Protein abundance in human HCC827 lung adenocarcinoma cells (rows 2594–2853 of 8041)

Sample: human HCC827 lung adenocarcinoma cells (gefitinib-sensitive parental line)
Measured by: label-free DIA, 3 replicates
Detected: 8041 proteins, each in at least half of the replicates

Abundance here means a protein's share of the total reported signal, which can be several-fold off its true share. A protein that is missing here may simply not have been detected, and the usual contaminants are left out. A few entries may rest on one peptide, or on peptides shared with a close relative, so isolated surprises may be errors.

| rank | gene name | description | abundance (ppm) | detected in |
| --- | --- | --- | --- | --- |
| 2594 | POLR2H | DNA-directed RNA polymerases I, II, and III subunit RPABC3 | 66 | 3/3 |
| 2595 | TOR1AIP1 | Torsin-1A-interacting protein 1 | 66 | 3/3 |
| 2596 | ZMAT2 | Zinc finger matrin-type protein 2 | 66 | 3/3 |
| 2597 | NDRG1 | Protein NDRG1 | 66 | 3/3 |
| 2598 | NDUFV1 | NADH dehydrogenase [ubiquinone] flavoprotein 1, mitochondrial | 66 | 3/3 |
| 2599 | TMED1 | Transmembrane emp24 domain-containing protein 1 | 66 | 3/3 |
| 2600 | ZNF148 | Zinc finger protein 148 | 66 | 3/3 |
| 2601 | EHBP1L1 | EH domain-binding protein 1-like protein 1 | 66 | 3/3 |
| 2602 | CHAMP1 | Chromosome alignment-maintaining phosphoprotein 1 | 66 | 3/3 |
| 2603 | MRPS24 | Small ribosomal subunit protein uS3m | 66 | 3/3 |
| 2604 | RAP1B | Ras-related protein Rap-1b | 65 | 3/3 |
| 2605 | MTMR14 | Phosphatidylinositol-3,5-bisphosphate 3-phosphatase MTMR14 | 65 | 3/3 |
| 2606 | FN1 | Fibronectin | 65 | 3/3 |
| 2607 | PSPC1 | Paraspeckle component 1 | 65 | 3/3 |
| 2608 | PFKM | ATP-dependent 6-phosphofructokinase, muscle type | 65 | 3/3 |
| 2609 | BIRC5 | Baculoviral IAP repeat-containing protein 5 | 65 | 3/3 |
| 2610 | OSBP | Oxysterol-binding protein 1 | 65 | 3/3 |
| 2611 | ATP13A1 | Endoplasmic reticulum transmembrane helix translocase | 65 | 3/3 |
| 2612 | WDR75 | WD repeat-containing protein 75 | 65 | 3/3 |
| 2613 | LZTR1 | Leucine-zipper-like transcriptional regulator 1 | 65 | 3/3 |
| 2614 | ALDH2 | Aldehyde dehydrogenase, mitochondrial | 65 | 3/3 |
| 2615 | ERI3 | ERI1 exoribonuclease 3 | 65 | 3/3 |
| 2616 | MED15 | Mediator of RNA polymerase II transcription subunit 15 | 65 | 3/3 |
| 2617 | ZNF346 | Zinc finger protein 346 | 65 | 3/3 |
| 2618 | ANAPC5 | Anaphase-promoting complex subunit 5 | 65 | 3/3 |
| 2619 | GRB2 | Growth factor receptor-bound protein 2 | 65 | 3/3 |
| 2620 | PIP4K2B | Phosphatidylinositol 5-phosphate 4-kinase type-2 beta | 65 | 3/3 |
| 2621 | TP53BP1 | TP53-binding protein 1 | 65 | 3/3 |
| 2622 | NIF3L1 | NIF3-like protein 1 | 65 | 3/3 |
| 2623 | CYB5B | Cytochrome b5 type B | 65 | 3/3 |
| 2624 | FBXO7 | F-box only protein 7 | 65 | 3/3 |
| 2625 | C11orf98 | Uncharacterized protein C11orf98 | 65 | 3/3 |
| 2626 | FBXL18 | F-box/LRR-repeat protein 18 | 65 | 3/3 |
| 2627 | PTPN1 | Tyrosine-protein phosphatase non-receptor type 1 | 65 | 3/3 |
| 2628 | DDX19A | ATP-dependent RNA helicase DDX19A | 65 | 3/3 |
| 2629 | POLR1A | DNA-directed RNA polymerase I subunit RPA1 | 65 | 3/3 |
| 2630 | ANKLE2 | Ankyrin repeat and LEM domain-containing protein 2 | 65 | 3/3 |
| 2631 | LNPEP | Leucyl-cystinyl aminopeptidase | 65 | 3/3 |
| 2632 | DOHH | Deoxyhypusine hydroxylase | 65 | 3/3 |
| 2633 | HINT2 | Adenosine 5'-monophosphoramidase HINT2 | 65 | 3/3 |
| 2634 | LRRC40 | Leucine-rich repeat-containing protein 40 | 65 | 3/3 |
| 2635 | GNA13 | Guanine nucleotide-binding protein subunit alpha-13 | 65 | 3/3 |
| 2636 | ACOT13 | Acyl-coenzyme A thioesterase 13 | 64 | 3/3 |
| 2637 | ABCC2 | ATP-binding cassette sub-family C member 2 | 64 | 3/3 |
| 2638 | SAE1 | SUMO-activating enzyme subunit 1 | 64 | 3/3 |
| 2639 | EXOSC10 | Exosome complex component 10 | 64 | 3/3 |
| 2640 | ATP5MG | ATP synthase F(0) complex subunit g, mitochondrial | 64 | 3/3 |
| 2641 | FBXO22 | F-box only protein 22 | 64 | 3/3 |
| 2642 | KIF1C | Kinesin-like protein KIF1C | 64 | 3/3 |
| 2643 | ISOC2 | Isochorismatase domain-containing protein 2 | 64 | 3/3 |
| 2644 | STRN3 | Striatin-3 | 64 | 3/3 |
| 2645 | DPYSL3 | Dihydropyrimidinase-related protein 3 | 64 | 3/3 |
| 2646 | POGZ | Pogo transposable element with ZNF domain | 64 | 3/3 |
| 2647 | SERPINA3 | Alpha-1-antichymotrypsin | 64 | 3/3 |
| 2648 | EPHX1 | Epoxide hydrolase 1 | 64 | 3/3 |
| 2649 | ABCB10 | ATP-binding cassette sub-family B member 10, mitochondrial | 64 | 3/3 |
| 2650 | HEBP1 | Heme-binding protein 1 | 64 | 3/3 |
| 2651 | EIF3H | Eukaryotic translation initiation factor 3 subunit H | 64 | 3/3 |
| 2652 | TBC1D4 | TBC1 domain family member 4 | 64 | 3/3 |
| 2653 | TTC27 | Tetratricopeptide repeat protein 27 | 64 | 3/3 |
| 2654 | TIPRL | TIP41-like protein | 64 | 3/3 |
| 2655 | DTYMK | Thymidylate kinase | 64 | 3/3 |
| 2656 | MRPL39 | Large ribosomal subunit protein mL39 | 64 | 3/3 |
| 2657 | MARCHF6 | E3 ubiquitin-protein ligase MARCHF6 | 64 | 3/3 |
| 2658 | MAPKAPK2 | MAP kinase-activated protein kinase 2 | 64 | 3/3 |
| 2659 | LRP10 | Low-density lipoprotein receptor-related protein 10 | 64 | 3/3 |
| 2660 | ZNF598 | E3 ubiquitin-protein ligase ZNF598 | 64 | 3/3 |
| 2661 | PHKG2 | Phosphorylase b kinase gamma catalytic chain, liver/testis isoform | 64 | 3/3 |
| 2662 | HECTD3 | E3 ubiquitin-protein ligase HECTD3 | 64 | 3/3 |
| 2663 | PHLDA1 | Pleckstrin homology-like domain family A member 1 | 64 | 3/3 |
| 2664 | MGME1 | Mitochondrial genome maintenance exonuclease 1 | 64 | 3/3 |
| 2665 | GCSH | Glycine cleavage system H protein, mitochondrial | 63 | 3/3 |
| 2666 | MRPL38 | Large ribosomal subunit protein mL38 | 63 | 3/3 |
| 2667 | FPGS | Folylpolyglutamate synthase, mitochondrial | 63 | 3/3 |
| 2668 | ATAD3A | ATPase family AAA domain-containing protein 3A | 63 | 3/3 |
| 2669 | S100A8 | Protein S100-A8 | 63 | 3/3 |
| 2670 | FNBP1L | Formin-binding protein 1-like | 63 | 3/3 |
| 2671 | REXO4 | RNA exonuclease 4 | 63 | 3/3 |
| 2672 | PDCD6 | Programmed cell death protein 6 | 63 | 3/3 |
| 2673 | AUH | Methylglutaconyl-CoA hydratase, mitochondrial | 63 | 3/3 |
| 2674 | PPIG | Peptidyl-prolyl cis-trans isomerase G | 63 | 3/3 |
| 2675 | RAI1 | Retinoic acid-induced protein 1 | 63 | 3/3 |
| 2676 | LRSAM1 | E3 ubiquitin-protein ligase LRSAM1 | 63 | 3/3 |
| 2677 | LANCL1 | Glutathione S-transferase LANCL1 | 63 | 3/3 |
| 2678 | EXOSC7 | Exosome complex component RRP42 | 63 | 3/3 |
| 2679 | AASDHPPT | L-aminoadipate-semialdehyde dehydrogenase-phosphopantetheinyl transferase | 63 | 3/3 |
| 2680 | NRBP1 | Nuclear receptor-binding protein | 63 | 3/3 |
| 2681 | ZC3H15 | Zinc finger CCCH domain-containing protein 15 | 63 | 3/3 |
| 2682 | DIAPH2 | Protein diaphanous homolog 2 | 63 | 3/3 |
| 2683 | ALDH4A1 | Delta-1-pyrroline-5-carboxylate dehydrogenase, mitochondrial | 63 | 3/3 |
| 2684 | STK38 | Serine/threonine-protein kinase 38 | 63 | 3/3 |
| 2685 | ATOX1 | Copper transport protein ATOX1 | 63 | 3/3 |
| 2686 | THEM6 | Protein THEM6 | 63 | 3/3 |
| 2687 | PABPN1 | Polyadenylate-binding protein 2 | 63 | 3/3 |
| 2688 | NAXE | NAD(P)H-hydrate epimerase | 63 | 3/3 |
| 2689 | PWP1 | Periodic tryptophan protein 1 homolog | 63 | 3/3 |
| 2690 | ELP1 | Elongator complex protein 1 | 63 | 3/3 |
| 2691 | LARS2 | Leucine--tRNA ligase, mitochondrial | 63 | 3/3 |
| 2692 | ZNF384 | Zinc finger protein 384 | 63 | 3/3 |
| 2693 | PPP2R5D | Serine/threonine-protein phosphatase 2A 56 kDa regulatory subunit delta isoform | 63 | 3/3 |
| 2694 | VPS36 | Vacuolar protein-sorting-associated protein 36 | 63 | 3/3 |
| 2695 | PRKRA | Interferon-inducible double-stranded RNA-dependent protein kinase activator A | 63 | 3/3 |
| 2696 | PAPSS1 | Bifunctional 3'-phosphoadenosine 5'-phosphosulfate synthase 1 | 63 | 3/3 |
| 2697 | GEMIN4 | Gem-associated protein 4 | 63 | 3/3 |
| 2698 | NUDT16 | U8 snoRNA-decapping enzyme | 63 | 3/3 |
| 2699 | THOC1 | THO complex subunit 1 | 63 | 3/3 |
| 2700 | PCYT1A | Choline-phosphate cytidylyltransferase A | 63 | 3/3 |
| 2701 | CAMSAP1 | Calmodulin-regulated spectrin-associated protein 1 | 62 | 3/3 |
| 2702 | RBM27 | RNA-binding protein 27 | 62 | 3/3 |
| 2703 | DDX27 | Probable ATP-dependent RNA helicase DDX27 | 62 | 3/3 |
| 2704 | M6PR | Cation-dependent mannose-6-phosphate receptor | 62 | 3/3 |
| 2705 | MRPS35 | Small ribosomal subunit protein mS35 | 62 | 3/3 |
| 2706 | CSNK2B | Casein kinase II subunit beta | 62 | 3/3 |
| 2707 | BCKDK | Branched-chain alpha-ketoacid dehydrogenase kinase | 62 | 3/3 |
| 2708 | PLCB4 | 1-phosphatidylinositol 4,5-bisphosphate phosphodiesterase beta-4 | 62 | 3/3 |
| 2709 | PPP1R12C | Protein phosphatase 1 regulatory subunit 12C | 62 | 3/3 |
| 2710 | MRPL47 | Large ribosomal subunit protein uL29m | 62 | 3/3 |
| 2711 | ZNFX1 | NFX1-type zinc finger-containing protein 1 | 62 | 3/3 |
| 2712 | CYB5R3 | NADH-cytochrome b5 reductase 3 | 62 | 3/3 |
| 2713 | LAMP2 | Lysosome-associated membrane glycoprotein 2 | 62 | 3/3 |
| 2714 | CDK5RAP1 | Mitochondrial tRNA methylthiotransferase CDK5RAP1 | 62 | 3/3 |
| 2715 | ARMC8 | Armadillo repeat-containing protein 8 | 62 | 3/3 |
| 2716 | BUD13 | BUD13 homolog | 62 | 3/3 |
| 2717 | MTHFR | Methylenetetrahydrofolate reductase (NADPH) | 62 | 3/3 |
| 2718 | VPS28 | Vacuolar protein sorting-associated protein 28 homolog | 62 | 3/3 |
| 2719 | APEH | Acylamino-acid-releasing enzyme | 62 | 3/3 |
| 2720 | LIMD1 | LIM domain-containing protein 1 | 62 | 3/3 |
| 2721 | DNTTIP2 | Deoxynucleotidyltransferase terminal-interacting protein 2 | 62 | 3/3 |
| 2722 | MICALL2 | MICAL-like protein 2 | 62 | 3/3 |
| 2723 | OGFOD1 | Prolyl 3-hydroxylase OGFOD1 | 62 | 3/3 |
| 2724 | VASP | Vasodilator-stimulated phosphoprotein | 62 | 3/3 |
| 2725 | VAMP7 | Vesicle-associated membrane protein 7 | 62 | 3/3 |
| 2726 | ACY1 | Aminoacylase-1 | 62 | 3/3 |
| 2727 | TRMT61A | tRNA (adenine(58)-N(1))-methyltransferase catalytic subunit TRMT61A | 62 | 3/3 |
| 2728 | LRRC41 | Leucine-rich repeat-containing protein 41 | 61 | 3/3 |
| 2729 | SF3B6 | Splicing factor 3B subunit 6 | 61 | 3/3 |
| 2730 | EPS15L1 | Epidermal growth factor receptor substrate 15-like 1 | 61 | 3/3 |
| 2731 | TFIP11 | Tuftelin-interacting protein 11 | 61 | 3/3 |
| 2732 | STAU1 | Double-stranded RNA-binding protein Staufen homolog 1 | 61 | 3/3 |
| 2733 | DNAJC8 | DnaJ homolog subfamily C member 8 | 61 | 3/3 |
| 2734 | KIF20B | Kinesin-like protein KIF20B | 61 | 3/3 |
| 2735 | LSM14B | Protein LSM14 homolog B | 61 | 3/3 |
| 2736 | HPGD | 15-hydroxyprostaglandin dehydrogenase [NAD(+)] | 61 | 3/3 |
| 2737 | MYO5C | Unconventional myosin-Vc | 61 | 3/3 |
| 2738 | GCC2 | GRIP and coiled-coil domain-containing protein 2 | 61 | 3/3 |
| 2739 | MPHOSPH10 | U3 small nucleolar ribonucleoprotein protein MPP10 | 61 | 3/3 |
| 2740 | PTPA | Serine/threonine-protein phosphatase 2A activator | 61 | 3/3 |
| 2741 | MYO1E | Unconventional myosin-Ie | 61 | 3/3 |
| 2742 | KPTN | KICSTOR complex protein kaptin | 61 | 3/3 |
| 2743 | KLC1 | Kinesin light chain 1 | 61 | 3/3 |
| 2744 | HSDL1 | Inactive hydroxysteroid dehydrogenase-like protein 1 | 61 | 3/3 |
| 2745 | QTRT1 | Queuine tRNA-ribosyltransferase catalytic subunit 1 | 61 | 3/3 |
| 2746 | TFAM | Transcription factor A, mitochondrial | 61 | 3/3 |
| 2747 | KIF11 | Kinesin-like protein KIF11 | 61 | 3/3 |
| 2748 | WDR24 | GATOR2 complex protein WDR24 | 61 | 3/3 |
| 2749 | SLC4A7 | Sodium bicarbonate cotransporter 3 | 61 | 3/3 |
| 2750 | NDUFAF2 | NADH dehydrogenase [ubiquinone] 1 alpha subcomplex assembly factor 2 | 61 | 3/3 |
| 2751 | OSBPL9 | Oxysterol-binding protein-related protein 9 | 61 | 3/3 |
| 2752 | DYNLRB1 | Dynein light chain roadblock-type 1 | 61 | 3/3 |
| 2753 | PGM3 | Phosphoacetylglucosamine mutase | 61 | 3/3 |
| 2754 | MIX23 | Protein MIX23 | 61 | 3/3 |
| 2755 | LARP4 | La-related protein 4 | 61 | 3/3 |
| 2756 | ATP2B4 | Plasma membrane calcium-transporting ATPase 4 | 61 | 3/3 |
| 2757 | SNX13 | Sorting nexin-13 | 61 | 3/3 |
| 2758 | COQ6 | Ubiquinone biosynthesis monooxygenase COQ6, mitochondrial | 61 | 3/3 |
| 2759 | HGS | Hepatocyte growth factor-regulated tyrosine kinase substrate | 60 | 3/3 |
| 2760 | RAP1GAP2 | Rap1 GTPase-activating protein 2 | 60 | 3/3 |
| 2761 | NCOA5 | Nuclear receptor coactivator 5 | 60 | 3/3 |
| 2762 | NUP107 | Nuclear pore complex protein Nup107 | 60 | 3/3 |
| 2763 | UBASH3B | Ubiquitin-associated and SH3 domain-containing protein B | 60 | 3/3 |
| 2764 | PC | Pyruvate carboxylase, mitochondrial | 60 | 3/3 |
| 2765 | PNN | Pinin | 60 | 3/3 |
| 2766 | IWS1 | Protein IWS1 homolog | 60 | 3/3 |
| 2767 | HLA-C | HLA class I histocompatibility antigen, C alpha chain | 60 | 3/3 |
| 2768 | PRAG1 | Inactive tyrosine-protein kinase PRAG1 | 60 | 3/3 |
| 2769 | ITPA | Inosine triphosphate pyrophosphatase | 60 | 3/3 |
| 2770 | RNF214 | RING finger protein 214 | 60 | 3/3 |
| 2771 | CIAPIN1 | Anamorsin | 60 | 3/3 |
| 2772 | ATP11A | Phospholipid-transporting ATPase IH | 60 | 3/3 |
| 2773 | UBA7 | Ubiquitin-like modifier-activating enzyme 7 | 60 | 3/3 |
| 2774 | EMC2 | ER membrane protein complex subunit 2 | 60 | 3/3 |
| 2775 | MSRA | Mitochondrial peptide methionine sulfoxide reductase | 60 | 3/3 |
| 2776 | ATP5F1D | ATP synthase F(1) complex subunit delta, mitochondrial | 60 | 3/3 |
| 2777 | TM9SF3 | Transmembrane 9 superfamily member 3 | 60 | 3/3 |
| 2778 | TAB2 | TGF-beta-activated kinase 1 and MAP3K7-binding protein 2 | 60 | 3/3 |
| 2779 | DNAJC9 | DnaJ homolog subfamily C member 9 | 60 | 3/3 |
| 2780 | FITM2 | Acyl-coenzyme A diphosphatase FITM2 | 60 | 3/3 |
| 2781 | GGCX | Vitamin K-dependent gamma-carboxylase | 60 | 3/3 |
| 2782 | DGKA | Diacylglycerol kinase alpha | 60 | 3/3 |
| 2783 | ASMTL | Probable bifunctional dTTP/UTP pyrophosphatase/methyltransferase protein | 60 | 3/3 |
| 2784 | SCAF1 | Splicing factor, arginine/serine-rich 19 | 60 | 3/3 |
| 2785 | AKAP13 | A-kinase anchor protein 13 | 60 | 3/3 |
| 2786 | UACA | Uveal autoantigen with coiled-coil domains and ankyrin repeats | 60 | 3/3 |
| 2787 | POLR3C | DNA-directed RNA polymerase III subunit RPC3 | 60 | 3/3 |
| 2788 | P3H1 | Prolyl 3-hydroxylase 1 | 60 | 3/3 |
| 2789 | ELOA | Elongin-A | 60 | 3/3 |
| 2790 | GIPC1 | PDZ domain-containing protein GIPC1 | 60 | 3/3 |
| 2791 | NDUFB5 | NADH dehydrogenase [ubiquinone] 1 beta subcomplex subunit 5, mitochondrial | 60 | 3/3 |
| 2792 | NAPSA | Napsin-A | 60 | 3/3 |
| 2793 | GCLM | Glutamate--cysteine ligase regulatory subunit | 60 | 3/3 |
| 2794 | DNAJC10 | DnaJ homolog subfamily C member 10 | 60 | 3/3 |
| 2795 | MRPS18A | Large ribosomal subunit protein mL66 | 60 | 3/3 |
| 2796 | WASHC5 | WASH complex subunit 5 | 60 | 3/3 |
| 2797 | PGM2L1 | Glucose 1,6-bisphosphate synthase | 60 | 3/3 |
| 2798 | SCARB2 | Lysosome membrane protein 2 | 59 | 3/3 |
| 2799 | NFXL1 | NF-X1-type zinc finger protein NFXL1 | 59 | 3/3 |
| 2800 | METAP1 | Methionine aminopeptidase 1 | 59 | 3/3 |
| 2801 | NDUFV2 | NADH dehydrogenase [ubiquinone] flavoprotein 2, mitochondrial | 59 | 3/3 |
| 2802 | TACO1 | Translational activator of cytochrome c oxidase 1 | 59 | 3/3 |
| 2803 | NUFIP2 | FMR1-interacting protein NUFIP2 | 59 | 3/3 |
| 2804 | CAMK2D | Calcium/calmodulin-dependent protein kinase type II subunit delta | 59 | 3/3 |
| 2805 | SAP18 | Histone deacetylase complex subunit SAP18 | 59 | 3/3 |
| 2806 | GRHPR | Glyoxylate reductase/hydroxypyruvate reductase | 59 | 3/3 |
| 2807 | DNAJC3 | DnaJ homolog subfamily C member 3 | 59 | 3/3 |
| 2808 | SWAP70 | Switch-associated protein 70 | 59 | 3/3 |
| 2809 | SNX8 | Sorting nexin-8 | 59 | 3/3 |
| 2810 | PYCR3 | Pyrroline-5-carboxylate reductase 3 | 59 | 3/3 |
| 2811 | PARP2 | Poly [ADP-ribose] polymerase 2 | 59 | 3/3 |
| 2812 | SART3 | Spliceosome associated factor 3, U4/U6 recycling protein | 59 | 3/3 |
| 2813 | KPNA3 | Importin subunit alpha-4 | 59 | 3/3 |
| 2814 | SP100 | Nuclear autoantigen Sp-100 | 59 | 3/3 |
| 2815 | CSRP1 | Cysteine and glycine-rich protein 1 | 59 | 3/3 |
| 2816 | TRIO | Triple functional domain protein | 59 | 3/3 |
| 2817 | VLDLR | Very low-density lipoprotein receptor | 59 | 3/3 |
| 2818 | MRPL23 | Large ribosomal subunit protein uL23m | 58 | 3/3 |
| 2819 | TFPT | TCF3 fusion partner | 58 | 3/3 |
| 2820 | BABAM1 | BRISC and BRCA1-A complex member 1 | 58 | 3/3 |
| 2821 | DBT | Lipoamide acyltransferase component of branched-chain alpha-keto acid dehydrogenase complex, mitochondrial | 58 | 3/3 |
| 2822 | GGA3 | ADP-ribosylation factor-binding protein GGA3 | 58 | 3/3 |
| 2823 | TMEM43 | Transmembrane protein 43 | 58 | 3/3 |
| 2824 | CWC27 | Spliceosome-associated protein CWC27 homolog | 58 | 3/3 |
| 2825 | CWF19L1 | CWF19-like protein 1 | 58 | 3/3 |
| 2826 | TTF2 | Transcription termination factor 2 | 58 | 3/3 |
| 2827 | QKI | KH domain-containing RNA-binding protein QKI | 58 | 3/3 |
| 2828 | GLRX3 | Glutaredoxin-3 | 58 | 3/3 |
| 2829 | SLC7A7 | Y+L amino acid transporter 1 | 58 | 3/3 |
| 2830 | MARCHF7 | E3 ubiquitin-protein ligase MARCHF7 | 58 | 3/3 |
| 2831 | NQO1 | NAD(P)H dehydrogenase [quinone] 1 | 58 | 3/3 |
| 2832 | PI4KB | Phosphatidylinositol 4-kinase beta | 58 | 3/3 |
| 2833 | OXA1L | Mitochondrial inner membrane protein OXA1L | 58 | 3/3 |
| 2834 | MGST2 | Microsomal glutathione S-transferase 2 | 58 | 3/3 |
| 2835 | ARMC5 | Armadillo repeat-containing protein 5 | 58 | 3/3 |
| 2836 | PM20D2 | Xaa-Arg dipeptidase | 58 | 3/3 |
| 2837 | AP1M2 | AP-1 complex subunit mu-2 | 58 | 3/3 |
| 2838 | ALDH3A2 | Aldehyde dehydrogenase family 3 member A2 | 58 | 3/3 |
| 2839 | SNRPA | U1 small nuclear ribonucleoprotein A | 58 | 3/3 |
| 2840 | CTBP2 | C-terminal-binding protein 2 | 58 | 3/3 |
| 2841 | GRB7 | Growth factor receptor-bound protein 7 | 58 | 3/3 |
| 2842 | SF3B4 | Splicing factor 3B subunit 4 | 58 | 3/3 |
| 2843 | USP22 | Ubiquitin carboxyl-terminal hydrolase 22 | 58 | 3/3 |
| 2844 | RAB23 | Ras-related protein Rab-23 | 58 | 3/3 |
| 2845 | JAK1 | Tyrosine-protein kinase JAK1 | 58 | 3/3 |
| 2846 | UBR1 | E3 ubiquitin-protein ligase UBR1 | 58 | 3/3 |
| 2847 | ACBD6 | Acyl-CoA-binding domain-containing protein 6 | 58 | 3/3 |
| 2848 | AMD1 | S-adenosylmethionine decarboxylase proenzyme | 58 | 2/3 |
| 2849 | HDAC1 | Histone deacetylase 1 | 58 | 3/3 |
| 2850 | SRP72 | Signal recognition particle subunit SRP72 | 58 | 3/3 |
| 2851 | RRP7A | Ribosomal RNA-processing protein 7 homolog A | 58 | 3/3 |
| 2852 | ACAA1 | 3-ketoacyl-CoA thiolase, peroxisomal | 58 | 3/3 |
| 2853 | DOCK11 | Dedicator of cytokinesis protein 11 | 58 | 3/3 |